Title: Small polar metabolites in cecal contents of chow-fed 129S1/SvImJ mice

Cecal contents were collected from 129S1/SvImJ mice kept on standard chow after a 2-hour fast. The extracts were profiled by hydrophilic-interaction LC-MS in positive ion mode, which captures amino acids, amines, choline-related compounds and acylcarnitines. Cecal contents mix undigested diet, host secretions and products of the gut bacteria.

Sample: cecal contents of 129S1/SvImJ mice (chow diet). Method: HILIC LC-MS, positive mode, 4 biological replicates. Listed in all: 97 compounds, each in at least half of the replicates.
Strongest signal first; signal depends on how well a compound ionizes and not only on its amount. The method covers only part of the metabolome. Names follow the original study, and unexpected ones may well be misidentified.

1. 3-Dehydroxycarnitine
2. Choline
3. Proline
4. Arginine
5. Glutamic acid
6. Leucine
7. Phenylalanine
8. Carnitine
9. Taurine
10. Valine
11. Isoleucine
12. Creatine
13. Lysine
14. Betaine
15. Methionine
16. Dimethylarginine
17. Histamine
18. Glutamine
19. Citrulline
20. Creatinine
21. Alanine
22. Spermidine
23. Tyrosine
24. CAR 2:0
25. CAR 4:0
26. Tryptophan
27. Histidine
28. Thiamine
29. Cytosine
30. Pipecolic acid
31. Aspartic acid
32. Threonine
33. SDMA
34. Glycerophosphocholine
35. Adenosine
36. Serine
37. Xanthosine
38. CAR 18:1;O
39. beta-Alanine
40. Nicotinamide
41. cis-3-Hydroxyproline
42. Putrescine
43. NMMA
44. Sarcosine
45. Trimethylamine N-oxide
46. Glycine
47. Acetylcholine
48. Asparagine
49. Phosphocholine
50. 5'-Methylthioadenosine
51. CAR 5:0;DC
52. 1-Methylhistamine
53. Methionine sulfoxide
54. Urocanic acid
55. Deoxycytidine
56. Kynurenic acid
57. Dimethylglycine
58. CAR 5:0
59. CAR 3:0
60. Serotonin
61. Aminoisobutyric acid
62. CAR 4:0;O
63. CAR 18:1
64. Ornithine
65. CAR 16:0
66. CAR 18:2
67. S-Adenosylmethionine
68. Deoxyadenosine
69. GABA
70. CAR 14:1
71. Thymidine
72. Anthranilic acid
73. CAR 18:0
74. CAR DC 3:0;Me
75. 1-Methylnicotinamide
76. N-Acetylhistamine
77. Ureidopropionic acid
78. CAR 14:2
79. 5-Aminolevulinic acid
80. Guanine
81. CAR 14:0
82. CAR 16:0;O
83. Methyl-hydroxyisobutyric acid
84. CAR DC3:0
85. N6,N6,N6-Trimethyllysine
86. 5-Hydroxytryptophan
87. CAR 6:0
88. 3-Hydroxyanthranilic acid
89. CAR 12:1
90. Anserine
91. CAR 12:0
92. CAR 20:4
93. Histidinol
94. CAR 10:2
95. CAR 20:0
96. Imidazoleacetic acid
97. CAR 10:0

Gamma-butyrobetaine (listed as 3-dehydroxycarnitine) and choline give the strongest signals, followed by proline, arginine and the branched-chain amino acids. Gamma-butyrobetaine is known as a gut microbial product of carnitine metabolism.